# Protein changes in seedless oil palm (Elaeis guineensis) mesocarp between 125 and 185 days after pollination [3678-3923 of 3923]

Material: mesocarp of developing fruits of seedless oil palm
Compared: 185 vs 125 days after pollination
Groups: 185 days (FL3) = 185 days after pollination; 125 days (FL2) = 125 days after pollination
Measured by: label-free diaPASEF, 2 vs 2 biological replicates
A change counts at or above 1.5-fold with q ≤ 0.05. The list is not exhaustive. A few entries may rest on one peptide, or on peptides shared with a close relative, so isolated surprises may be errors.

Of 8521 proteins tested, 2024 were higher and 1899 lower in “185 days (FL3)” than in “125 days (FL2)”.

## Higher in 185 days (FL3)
ncbi_105038362 (XP_010912456.1 importin subunit beta-1): 1.6x, 2/2 agree; ncbi_105035444 (XP_010909303.1 putative oxidoreductase TDA3): 1.6x, 2/2 agree; ncbi_105046734 (XP_010923723.1 protein MON2 homolog isoform X1): 1.6x, 2/2 agree; ncbi_105047021 (XP_010924096.1 bifunctional nuclease 2 isoform X1): 1.6x, 2/2 agree; ncbi_105048127 (XP_010925636.1 peroxisome biogenesis protein 7): 1.6x, 2/2 agree; ncbi_105055800 (XP_010936098.1 7-hydroxymethyl chlorophyll a reductase, chloroplastic): 1.6x, 2/2 agree; ncbi_105055193 (XP_010935243.1 protein DETOXIFICATION 45, chloroplastic): 1.6x, 2/2 agree; ncbi_105054097 (XP_010933813.1 serine/arginine-rich splicing factor RS31): 1.6x, 2/2 agree; ncbi_105052691 (XP_010931902.1 vacuolar sorting protein 18): 1.6x, 2/2 agree; ncbi_105039267 (XP_010913661.1 LOW QUALITY PROTEIN: NADPH--cytochrome P450 reductase-like): 1.6x, 2/2 agree; ncbi_105060429 (XP_010942417.1 branched-chain-amino-acid aminotransferase-like protein 2 isoform X1): 1.6x, 2/2 agree; ncbi_105040113 (XP_010914798.1 deSI-like protein At4g17486): 1.6x, 2/2 agree; ncbi_105059376 (XP_010940955.1 uncharacterized protein LOC105059376): 1.6x, 2/2 agree; ncbi_105039607 (XP_010914117.1 uncharacterized protein LOC105039607): 1.6x, 2/2 agree; ncbi_105044174 (XP_010920288.1 LOW QUALITY PROTEIN: DNA-directed RNA polymerase II subunit RPB2): 1.6x, 2/2 agree; ncbi_105032647 (XP_010905449.1 proteasome subunit beta type-5): 1.6x, 2/2 agree; ncbi_105053935 (XP_010933582.1 LOW QUALITY PROTEIN: uncharacterized protein LOC105053935): 1.6x, 2/2 agree; ncbi_105038938 (XP_010913171.1 threonine--tRNA ligase, chloroplastic/mitochondrial 2 isoform X1): 1.6x, 2/2 agree; ncbi_12079423 (YP_006073140.1 ribosomal protein S8): 1.6x, 2/2 agree; ncbi_105055608 (XP_010935788.1 puromycin-sensitive aminopeptidase isoform X1): 1.6x, 2/2 agree; ncbi_105047374 (XP_010924590.1 proline iminopeptidase isoform X1): 1.6x, 2/2 agree; ncbi_105052599 (XP_010931759.1 GTP-binding protein SAR1A): 1.6x, 2/2 agree; ncbi_105040480 (XP_010915328.1 peroxisomal membrane protein PMP22 isoform X1): 1.6x, 2/2 agree; ncbi_105042399 (XP_019704893.1 ubiquitin carboxyl-terminal hydrolase 12 isoform X1): 1.6x, 2/2 agree; ncbi_105061520 (XP_010943897.1 COP9 signalosome complex subunit 3): 1.6x, 2/2 agree.
ncbi_105038819 (XP_010913027.1 LOW QUALITY PROTEIN: sphingosine-1-phosphate lyase): 1.6x, 2/2 agree; ncbi_105059428 (XP_010941023.1 coiled-coil domain-containing protein 97): 1.6x, 2/2 agree; ncbi_105039191 (XP_010913559.1 AP-1 complex subunit gamma-2): 1.6x, 2/2 agree; ncbi_105043997 (XP_010920062.1 protein TOPLESS-RELATED PROTEIN 2 isoform X1): 1.6x, 2/2 agree; ncbi_105054031 (XP_010933708.1 beta-ureidopropionase isoform X1): 1.6x, 2/2 agree; ncbi_105050628 (XP_010929019.1 vacuolar protein sorting-associated protein 32 homolog 2): 1.6x, 2/2 agree; ncbi_105042252 (XP_010917687.1 uncharacterized protein LOC105042252): 1.6x, 2/2 agree; ncbi_105052381 (XP_010931471.1 mitochondrial import receptor subunit TOM40-1): 1.6x, 2/2 agree; ncbi_105060869 (XP_010943022.2 LOW QUALITY PROTEIN: methionine aminopeptidase 1D, chloroplastic/mitochondrial): 1.6x, 2/2 agree; ncbi_105051745 (XP_010930641.1 tryptophan synthase beta chain 1): 1.6x, 2/2 agree; ncbi_105045976 (XP_010922738.1 non-specific lipid-transfer protein 1): 1.6x, 2/2 agree; ncbi_105034860 (XP_010908477.1 probable glucan 1,3-alpha-glucosidase): 1.6x, 2/2 agree; ncbi_105047538 (XP_010924799.1 cyclin-B1-2): 1.6x, 2/2 agree; ncbi_105046705 (XP_010923671.1 accelerated cell death 11): 1.6x, 2/2 agree; ncbi_105053865 (XP_010933483.1 uncharacterized protein LOC105053865): 1.6x, 2/2 agree; ncbi_105033306 (XP_010906346.1 probable pinoresinol-lariciresinol reductase 3 isoform X1): 1.6x, 2/2 agree; ncbi_105034751 (XP_029117541.1 uncharacterized protein LOC105034751 isoform X1): 1.6x, 2/2 agree; ncbi_105034551 (XP_010908064.1 protein transport protein SEC23): 1.6x, 2/2 agree; ncbi_105049452 (XP_010927398.1 protein YIPF6 homolog): 1.6x, 2/2 agree; ncbi_105035626 (XP_010909539.1 AP-4 complex subunit epsilon isoform X1): 1.6x, 2/2 agree; ncbi_105048747 (XP_010926485.2 uncharacterized protein LOC105048747): 1.6x, 2/2 agree; ncbi_105050195 (XP_010928423.1 protein STRUBBELIG-RECEPTOR FAMILY 8): 1.6x, 2/2 agree; ncbi_105048159 (XP_010925674.1 mannosyl-oligosaccharide 1,2-alpha-mannosidase MNS3 isoform X1): 1.6x, 2/2 agree; ncbi_105038179 (XP_010912195.1 pyruvate kinase 1, cytosolic): 1.6x, 2/2 agree; ncbi_105045483 (XP_010922080.1 phosphatidylinositol 3,4,5-trisphosphate 3-phosphatase and protein-tyrosine-phosphatase PTEN2A): 1.6x, 2/2 agree.
ncbi_105054019 (XP_010933690.2 flavin-containing monooxygenase FMO GS-OX-like 5): 1.6x, 2/2 agree; ncbi_105038761 (XP_010912950.1 sufE-like protein 2, chloroplastic): 1.6x, 2/2 agree; ncbi_105039684 (XP_010914230.1 uncharacterized protein LOC105039684 isoform X1): 1.6x, 2/2 agree; ncbi_105060791 (XP_019701432.1 LOW QUALITY PROTEIN: uncharacterized protein LOC105060791): 1.6x, 2/2 agree; ncbi_105039067 (XP_010913356.1 CTP synthase isoform X1): 1.6x, 2/2 agree; ncbi_105060892 (XP_010943052.1 alpha-amylase isozyme 3D isoform X1): 1.6x, 2/2 agree; ncbi_105057186 (XP_010937982.1 prosaposin): 1.6x, 2/2 agree; ncbi_105047487 (XP_010924724.1 ras-related protein RIC2): 1.6x, 2/2 agree; ncbi_105044835 (XP_029120341.1 uncharacterized membrane protein YHL071W isoform X1): 1.6x, 2/2 agree; ncbi_105047597 (XP_010924891.1 pyruvate decarboxylase 1): 1.6x, 2/2 agree; ncbi_105035371 (XP_010909223.1 fructokinase-1): 1.6x, 2/2 agree; ncbi_105045717 (XP_010922387.1 ras-related protein RABE1c): 1.6x, 2/2 agree; ncbi_105059787 (XP_010941529.1 DNA damage-binding protein 1a): 1.5x, 2/2 agree; ncbi_105038271 (XP_029118363.1 vacuolar protein sorting-associated protein 55 homolog isoform X1): 1.5x, 2/2 agree; ncbi_105032451 (XP_019701852.1 E3 ubiquitin-protein ligase UPL2): 1.5x, 2/2 agree; ncbi_105047293 (XP_010924464.1 ATP-dependent 6-phosphofructokinase 3): 1.5x, 2/2 agree; ncbi_105042209 (XP_010917633.1 uncharacterized protein LOC105042209): 1.5x, 2/2 agree; ncbi_105042560 (XP_010918136.1 aconitate hydratase, cytoplasmic): 1.5x, 2/2 agree; ncbi_105046577 (XP_010923506.1 60S ribosomal protein L4): 1.5x, 2/2 agree; ncbi_105057347 (XP_019706221.1 methylcrotonoyl-CoA carboxylase subunit alpha, mitochondrial isoform X1): 1.5x, 2/2 agree; ncbi_105051085 (XP_010929675.1 alpha-mannosidase At3g26720): 1.5x, 2/2 agree; ncbi_105033697 (XP_010906894.2 putative clathrin assembly protein At5g35200): 1.5x, 2/2 agree; ncbi_105034683 (XP_010908223.1 pyruvate kinase 1, cytosolic isoform X1): 1.5x, 2/2 agree; ncbi_105036009 (XP_019703074.2 ribonuclease TUDOR 1): 1.5x, 2/2 agree; ncbi_105032346 (XP_010905081.1 arabinosyltransferase RRA3): 1.5x, 2/2 agree.
ncbi_105050087 (XP_010928256.1 chaperone protein dnaJ A7A, chloroplastic): 1.5x, 2/2 agree; ncbi_105034678: 1.5x, 2/2 agree; ncbi_105051668 (XP_029122510.1 tubulin-folding cofactor E isoform X1): 1.5x, 2/2 agree; ncbi_105041762 (XP_010917086.1 uncharacterized protein LOC105041762 isoform X1): 1.5x, 2/2 agree; ncbi_105036951 (XP_010910968.1 3-deoxy-manno-octulosonate cytidylyltransferase, mitochondrial): 1.5x, 2/2 agree; ncbi_105044153 (XP_010920260.1 uncharacterized protein LOC105044153 isoform X1): 1.5x, 2/2 agree; ncbi_105055757 (XP_010936026.1 acid phosphatase 1 isoform X1): 1.5x, 2/2 agree; ncbi_105036351 (XP_010909429.2 chloroplastic import inner membrane translocase subunit HP30-2-like): 1.5x, 2/2 agree; ncbi_105037888 (XP_010911806.1 uncharacterized protein LOC105037888 isoform X1): 1.5x, 2/2 agree; ncbi_105052525 (XP_010931658.1 UDP-glucuronic acid decarboxylase 2): 1.5x, 2/2 agree; ncbi_105039577 (XP_010914069.1 vacuolar protein sorting-associated protein 22 homolog 1): 1.5x, 2/2 agree; ncbi_105054037 (XP_010933716.1 U1 small nuclear ribonucleoprotein 70 kDa isoform X1): 1.5x, 2/2 agree; ncbi_105039844 (XP_029118769.1 kinesin-like protein KIN-13A): 1.5x, 2/2 agree; ncbi_105033073 (XP_010906029.1 uncharacterized protein LOC105033073): 1.5x, 2/2 agree; ncbi_105051028 (XP_010929591.1 membrane-anchored ubiquitin-fold protein 4): 1.5x, 2/2 agree; ncbi_105050384 (XP_010928676.1 plasma membrane ATPase isoform X1): 1.5x, 2/2 agree; ncbi_105034194 (XP_010907549.1 2-C-methyl-D-erythritol 4-phosphate cytidylyltransferase, chloroplastic isoform X1): 1.5x, 2/2 agree; ncbi_105033553 (XP_010906719.1 uncharacterized protein LOC105033553): 1.5x, 2/2 agree; ncbi_105059873 (XP_010941662.1 14 kDa zinc-binding protein): 1.5x, 2/2 agree; ncbi_105055342 (XP_010935411.1 putative disease resistance protein RGA3): 1.5x, 2/2 agree; ncbi_105033561 (XP_010906722.1 probable galactinol--sucrose galactosyltransferase 6): 1.5x, 2/2 agree; ncbi_105048081 (XP_010925570.1 uncharacterized protein LOC105048081): 1.5x, 2/2 agree; ncbi_105061192 (XP_010943467.1 aconitate hydratase, cytoplasmic): 1.5x, 2/2 agree; ncbi_105035164 (XP_029117696.1 prolyl 4-hydroxylase 1 isoform X1): 1.5x, 2/2 agree; ncbi_105039550 (XP_010914037.1 nudix hydrolase 3): 1.5x, 2/2 agree.
ncbi_105048751 (XP_010926491.1 protein SUPPRESSOR OF K(+) TRANSPORT GROWTH DEFECT 1): 1.5x, 2/2 agree; ncbi_105047511 (XP_010924756.1 methylenetetrahydrofolate reductase 2): 1.5x, 2/2 agree; ncbi_105058906 (XP_010940278.1 protein DJ-1 homolog D): 1.5x, 2/2 agree; ncbi_105056924 (XP_010937598.1 oxysterol-binding protein-related protein 3C isoform X1): 1.5x, 2/2 agree; ncbi_105043746 (XP_010919730.1 probable enoyl-CoA hydratase 2, mitochondrial isoform X1): 1.5x, 2/2 agree; ncbi_105036383 (XP_010910453.1 receptor-like serine/threonine-protein kinase SD1-8 isoform X1): 1.5x, 2/2 agree; ncbi_105047108 (XP_010924219.1 HD domain-containing protein 2 isoform X1): 1.5x, 2/2 agree; ncbi_105057459 (XP_010938375.1 lipoamide acyltransferase component of branched-chain alpha-keto acid dehydrogenase complex, mitochondrial isoform X1): 1.5x, 2/2 agree; ncbi_105060114 (XP_010942033.1 E3 ubiquitin-protein ligase KEG): 1.5x, 2/2 agree; ncbi_105061389 (XP_010943716.1 monodehydroascorbate reductase 3, cytosolic): 1.5x, 2/2 agree; ncbi_105043329 (XP_010919137.1 uncharacterized protein LOC105043329 isoform X1): 1.5x, 2/2 agree; ncbi_105052849 (XP_010932111.1 vacuolar protein sorting-associated protein 26B isoform X1): 1.5x, 2/2 agree; ncbi_105054914 (XP_019709562.1 uncharacterized protein LOC105054914): 1.5x, 2/2 agree; ncbi_105051869 (XP_010930814.1 trafficking protein particle complex subunit 12): 1.5x, 2/2 agree; ncbi_105037950 (XP_010911892.1 probable alkaline/neutral invertase D): 1.5x, 2/2 agree; ncbi_105043810 (XP_010919829.1 probable dolichyl pyrophosphate Glc1Man9GlcNAc2 alpha-1,3-glucosyltransferase): 1.5x, 2/2 agree; ncbi_105052750 (XP_010931990.1 2-isopropylmalate synthase A): 1.5x, 2/2 agree; ncbi_105060219 (XP_010942131.1 serine/threonine-protein kinase VPS15 isoform X1): 1.5x, 2/2 agree; ncbi_105032038 (XP_010904672.1 WD repeat-containing protein 75 isoform X1): 1.5x, 2/2 agree; ncbi_105049930 (XP_010928035.3 ras-related protein RABB1c): 1.5x, 2/2 agree; ncbi_105037190 (XP_010911184.1 PAN domain-containing protein At5g03700): 1.5x, 2/2 agree; ncbi_105057074 (XP_010937822.1 isovaleryl-CoA dehydrogenase, mitochondrial isoform X1): 1.5x, 2/2 agree; ncbi_105039566 (XP_010914059.1 tetraspanin-8): 1.5x, 2/2 agree; ncbi_105040159 (XP_010914864.1 embryo-specific protein ATS3B): 1.5x, 2/2 agree; ncbi_105055078 (XP_010935090.1 signal peptidase complex catalytic subunit SEC11A): 1.5x, 2/2 agree.
ncbi_114914451 (XP_029122191.1 uncharacterized protein LOC114914451, partial): 1.5x, 2/2 agree; ncbi_105033453 (XP_010906579.1 LOW QUALITY PROTEIN: pre-mRNA-processing-splicing factor 8A): 1.5x, 2/2 agree; ncbi_105034922 (XP_010908558.2 adenosylhomocysteinase): 1.5x, 2/2 agree; ncbi_105033753 (XP_010906963.1 probable calcium-binding protein CML48): 1.5x, 2/2 agree; ncbi_105056954 (XP_010937646.1 heat shock cognate 70 kDa protein 2): 1.5x, 2/2 agree; ncbi_105059628 (XP_010941303.1 bifunctional protein FolD 4, chloroplastic): 1.5x, 2/2 agree; ncbi_105042207 (XP_010917631.3 LOW QUALITY PROTEIN: uncharacterized protein LOC105042207): 1.5x, 2/2 agree; ncbi_105057911 (XP_010938931.1 uncharacterized protein LOC105057911): 1.5x, 2/2 agree; ncbi_105040350 (XP_019704733.1 uncharacterized protein LOC105040350): 1.5x, 2/2 agree; ncbi_105054820 (XP_010934716.1 K(+) efflux antiporter 2, chloroplastic): 1.5x, 2/2 agree; ncbi_105056873 (XP_029123874.1 uncharacterized protein LOC105056873 isoform X1): 1.5x, 2/2 agree; ncbi_105053355 (XP_010932760.1 uncharacterized protein LOC105053355 isoform X1): 1.5x, 2/2 agree; ncbi_105051005 (XP_010929557.1 L-ascorbate oxidase homolog): 1.5x, 2/2 agree; ncbi_105034736 (XP_029118196.1 probable phosphoribosylformylglycinamidine synthase, chloroplastic/mitochondrial): 1.5x, 2/2 agree; ncbi_105047005 (XP_010924069.1 uncharacterized protein LOC105047005): 1.5x, 2/2 agree; ncbi_105032282 (XP_010904991.1 40S ribosomal protein S11 isoform X1): 1.5x, 2/2 agree; ncbi_105031958 (XP_010904563.1 ras-related protein RHN1 isoform X1): 1.5x, 2/2 agree; ncbi_105055260 (XP_010935335.1 UTP--glucose-1-phosphate uridylyltransferase): 1.5x, 2/2 agree; ncbi_105043155 (XP_010918893.1 3-ketoacyl-CoA thiolase 2, peroxisomal): 1.5x, 2/2 agree; ncbi_105042074 (XP_019705135.1 proline--tRNA ligase, cytoplasmic isoform X1): 1.5x, 2/2 agree; ncbi_105060309 (XP_010942276.1 nudix hydrolase 2 isoform X1): 1.5x, 2/2 agree; ncbi_105045224 (XP_010921726.1 acyl carrier protein 1, chloroplastic isoform X1): 1.5x, 2/2 agree; ncbi_105057354 (XP_010938262.1 LOW QUALITY PROTEIN: probable glutamyl endopeptidase, chloroplastic): 1.5x, 2/2 agree; ncbi_105039813 (XP_010914393.1 phenylalanine--tRNA ligase, chloroplastic/mitochondrial isoform X1): 1.5x, 2/2 agree; ncbi_105052630 (XP_010931805.1 derlin-2.2): 1.5x, 2/2 agree.
ncbi_105060562 (XP_010942633.1 probable glucan 1,3-beta-glucosidase A isoform X1): 1.5x, 2/2 agree; ncbi_105058611 (XP_010939890.1 translation initiation factor eIF-2B subunit beta isoform X1): 1.5x, 2/2 agree; ncbi_105040726 (XP_010915685.3 LOW QUALITY PROTEIN: hydroquinone glucosyltransferase-like): 1.5x, 2/2 agree; ncbi_105060040 (XP_010941923.1 uncharacterized protein LOC105060040): 1.5x, 2/2 agree; ncbi_105043726 (XP_010919693.1 nudix hydrolase 8): 1.5x, 2/2 agree; ncbi_105061543 (XP_010943930.1 chitin elicitor-binding protein): 1.5x, 2/2 agree; ncbi_105047683 (XP_010925023.1 putative uncharacterized protein YDL057W isoform X1): 1.5x, 2/2 agree; ncbi_105059108 (XP_010940621.1 ruBisCO large subunit-binding protein subunit alpha isoform X1): 1.5x, 2/2 agree; ncbi_105044920 (XP_010921356.1 uncharacterized protein LOC105044920 isoform X1): 1.5x, 2/2 agree; ncbi_105035540 (XP_010909429.2 chloroplastic import inner membrane translocase subunit HP30-2-like): 1.5x, 2/2 agree; ncbi_105060021 (XP_010941886.1 transmembrane protein 147): 1.5x, 2/2 agree; ncbi_105057876 (XP_010938904.1 chorismate mutase 3, chloroplastic): 1.5x, 2/2 agree; ncbi_105054133 (XP_010933879.1 tetratricopeptide repeat protein 38): 1.5x, 2/2 agree; ncbi_105060882 (XP_010943039.1 trafficking protein particle complex subunit 3): 1.5x, 2/2 agree; ncbi_105059165 (XP_010940690.1 FAD synthase isoform X1): 1.5x, 2/2 agree; ncbi_105035033 (XP_010908727.1 acyl-coenzyme A thioesterase 9, mitochondrial): 1.5x, 2/2 agree; ncbi_105061373 (XP_010943700.1 pto-interacting protein 1): 1.5x, 2/2 agree; ncbi_105038225 (XP_019702685.1 copper transport protein ATX1 isoform X2): 1.5x, 2/2 agree; ncbi_105052531 (XP_010931667.1 exocyst complex component SEC15B): 1.5x, 2/2 agree.

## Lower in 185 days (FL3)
ncbi_105040193 (XP_010914916.1 monothiol glutaredoxin-S4, mitochondrial): 1.5x, 2/2 agree; ncbi_105045917 (XP_010922663.1 protein kinase and PP2C-like domain-containing protein isoform X1): 1.5x, 2/2 agree; ncbi_105058466 (XP_010939713.1 protein DMR6-LIKE OXYGENASE 2): 1.5x, 2/2 agree; ncbi_105056419 (XP_010936906.1 transcription initiation factor TFIID subunit 9): 1.5x, 2/2 agree; ncbi_105058022 (XP_010939086.1 FRIGIDA-like protein 3): 1.5x, 2/2 agree; ncbi_105050008 (XP_010928150.1 65-kDa microtubule-associated protein 1): 1.5x, 2/2 agree; ncbi_105036469 (XP_010910537.1 LOW QUALITY PROTEIN: beta-galactosidase 6-like): 1.5x, 2/2 agree; ncbi_105039719 (XP_029118742.1 RCC1 domain-containing protein RUG3, mitochondrial isoform X1): 1.5x, 2/2 agree; ncbi_105042939 (XP_010918614.1 vacuolar protein sorting-associated protein 24 homolog 1): 1.5x, 2/2 agree; ncbi_105045232 (XP_010921740.1 60S ribosomal protein L10a): 1.5x, 2/2 agree; ncbi_105041098 (XP_010916202.1 ubiquitin-conjugating enzyme E2 variant 1D): 1.5x, 2/2 agree; ncbi_105056077 (XP_010936447.1 probable 6-phosphogluconolactonase 2): 1.5x, 2/2 agree; ncbi_105039695 (XP_010914249.1 choline-phosphate cytidylyltransferase 2): 1.5x, 2/2 agree; ncbi_105058439 (XP_029124397.1 trihelix transcription factor ASIL1-like): 1.5x, 2/2 agree; ncbi_105047843 (XP_010925249.1 cytochrome c oxidase subunit 5b-2, mitochondrial): 1.5x, 2/2 agree; ncbi_105044990 (XP_010921430.1 probable NADH dehydrogenase [ubiquinone] 1 alpha subcomplex subunit 5, mitochondrial): 1.5x, 2/2 agree; ncbi_105047842 (XP_010925246.1 acyl-protein thioesterase 2 isoform X1): 1.5x, 2/2 agree; ncbi_105058116 (XP_010939215.1 uncharacterized protein At4g14342): 1.5x, 2/2 agree; ncbi_105039983 (XP_010914643.1 serine carboxypeptidase-like 26): 1.5x, 2/2 agree; ncbi_105058110 (XP_010939210.1 UDP-arabinopyranose mutase 1): 1.5x, 2/2 agree; ncbi_105042827 (XP_010918470.1 uncharacterized protein LOC105042827): 1.5x, 2/2 agree; ncbi_105036087 (XP_010910129.1 probable protein arginine N-methyltransferase 3 isoform X1): 1.5x, 2/2 agree; ncbi_105050666 (XP_010929083.1 anthocyanidin 3-O-glucosyltransferase 2): 1.5x, 2/2 agree; ncbi_105051323 (XP_010929997.1 angio-associated migratory cell protein): 1.5x, 2/2 agree; ncbi_105054388 (XP_010934174.1 uncharacterized protein LOC105054388 isoform X1): 1.5x, 2/2 agree; ncbi_105058673 (XP_010939973.1 putative 3,4-dihydroxy-2-butanone kinase isoform X1): 1.5x, 2/2 agree; ncbi_105043793 (XP_010919797.1 nucleolin isoform X1): 1.5x, 2/2 agree; ncbi_105057162 (XP_010937955.1 macrophage migration inhibitory factor homolog): 1.5x, 2/2 agree.
ncbi_105051189 (XP_010929801.1 ubiquitin carboxyl-terminal hydrolase 5): 1.5x, 2/2 agree; ncbi_105052709 (XP_010931931.1 ABC transporter F family member 4): 1.5x, 2/2 agree; ncbi_105044612 (XP_029120900.1 reticulon-4-interacting protein 1, mitochondrial): 1.5x, 2/2 agree; ncbi_105045705 (XP_010922375.1 RNA-binding KH domain-containing protein RCF3): 1.5x, 2/2 agree; ncbi_105047901 (XP_019707073.1 LOW QUALITY PROTEIN: FRIGIDA-like protein 4a): 1.5x, 2/2 agree; ncbi_105046915 (XP_019706617.1 succinate dehydrogenase subunit 3-2, mitochondrial): 1.5x, 2/2 agree; ncbi_105039298 (XP_019710872.1 D-glycerate 3-kinase, chloroplastic): 1.5x, 2/2 agree; ncbi_105053704 (XP_010933261.1 eukaryotic translation initiation factor 3 subunit J isoform X1): 1.5x, 2/2 agree; ncbi_105047285 (XP_010924448.1 profilin-2): 1.5x, 2/2 agree; ncbi_105059147 (XP_029124493.1 uncharacterized protein LOC105059147 isoform X1): 1.5x, 2/2 agree; ncbi_105035424 (XP_010909272.1 uncharacterized protein LOC105035424): 1.5x, 2/2 agree; ncbi_105054448 (XP_010934253.1 heterogeneous nuclear ribonucleoprotein 1): 1.5x, 2/2 agree; ncbi_105055494 (XP_010935636.1 clathrin light chain 2): 1.5x, 2/2 agree; ncbi_105052204 (XP_010931242.1 uncharacterized protein C24B11.05): 1.5x, 2/2 agree; ncbi_105034320 (XP_010907731.1 chromatin remodeling protein EBS isoform X1): 1.5x, 2/2 agree; ncbi_105055359 (XP_010935424.1 protein DJ-1 homolog D): 1.5x, 2/2 agree; ncbi_105040267 (XP_010915026.1 46 kDa FK506-binding nuclear protein): 1.5x, 2/2 agree; ncbi_105045506 (XP_010922112.2 calmodulin-7): 1.5x, 2/2 agree; ncbi_105049427 (XP_010927364.1 proteasome subunit alpha type-4): 1.5x, 2/2 agree; ncbi_105057608 (XP_010938561.1 ankyrin repeat-containing protein P16F5.05c): 1.5x, 2/2 agree; ncbi_105061105 (XP_010943368.1 cysteine desulfurase, mitochondrial): 1.5x, 2/2 agree; ncbi_105040620 (XP_010915526.1 14-3-3-like protein D isoform X1): 1.5x, 2/2 agree; ncbi_105058306 (XP_019703726.1 uncharacterized protein LOC105058306 isoform X1): 1.5x, 2/2 agree; ncbi_105036105 (XP_010910148.1 polyphenol oxidase, chloroplastic): 1.5x, 2/2 agree; ncbi_105041302 (XP_010916511.1 phytanoyl-CoA dioxygenase): 1.5x, 2/2 agree; ncbi_105057065 (XP_029123944.1 LOW QUALITY PROTEIN: pre-mRNA-splicing factor SYF1): 1.5x, 2/2 agree; ncbi_105051955 (XP_010930912.1 cellulose synthase-like protein H1): 1.5x, 2/2 agree; ncbi_105050188 (XP_010928413.1 probable plastid-lipid-associated protein 2, chloroplastic): 1.5x, 2/2 agree.
ncbi_105059689 (XP_010941398.1 ATP-dependent zinc metalloprotease FTSH 1, chloroplastic): 1.5x, 2/2 agree; ncbi_105041831 (XP_010917180.1 uncharacterized protein LOC105041831 isoform X1): 1.5x, 2/2 agree; ncbi_105032691 (XP_010905506.1 U6 snRNA-associated Sm-like protein LSm6): 1.5x, 2/2 agree; ncbi_105039292 (XP_010913703.1 probable protein phosphatase 2C 52 isoform X1): 1.5x, 2/2 agree; ncbi_105032917 (XP_010905806.1 NADH dehydrogenase [ubiquinone] 1 alpha subcomplex subunit 13-B): 1.5x, 2/2 agree; ncbi_105033574 (XP_010906735.1 uncharacterized protein LOC105033574): 1.5x, 2/2 agree; ncbi_105044729 (XP_010921020.1 uncharacterized protein At5g01610): 1.5x, 2/2 agree; ncbi_105057418 (XP_010938322.2 UDP-glycosyltransferase 91C1): 1.5x, 2/2 agree; ncbi_105045569 (XP_010922206.1 aspartyl protease 25): 1.5x, 2/2 agree; ncbi_105042303 (XP_010917753.1 serine/threonine-protein kinase EDR1): 1.5x, 2/2 agree; ncbi_105048261 (XP_010925824.1 protein SGT1 homolog isoform X1): 1.5x, 2/2 agree; ncbi_105040661 (XP_010915605.1 malate dehydrogenase, mitochondrial): 1.5x, 2/2 agree; ncbi_105039996 (XP_010914656.1 T-complex protein 1 subunit beta): 1.5x, 2/2 agree; ncbi_105058819 (XP_010940177.1 GDSL esterase/lipase At5g62930 isoform X1): 1.5x, 2/2 agree; ncbi_105047832 (XP_010925231.1 uncharacterized protein At2g34160): 1.5x, 2/2 agree; ncbi_105053203 (XP_010932587.1 TPR repeat-containing thioredoxin TDX isoform X1): 1.5x, 2/2 agree; ncbi_105045638 (XP_010922291.1 laccase-17): 1.5x, 2/2 agree; ncbi_105033087 (XP_010906042.3 UBP1-associated protein 2A): 1.5x, 2/2 agree; ncbi_105033207 (XP_010906198.1 nuclear transcription factor Y subunit B-3): 1.5x, 2/2 agree; ncbi_105054032 (XP_010933711.1 3-hydroxyisobutyryl-CoA hydrolase-like protein 2, mitochondrial): 1.5x, 2/2 agree; ncbi_105050216 (XP_019708144.1 TBCC domain-containing protein 1): 1.5x, 2/2 agree.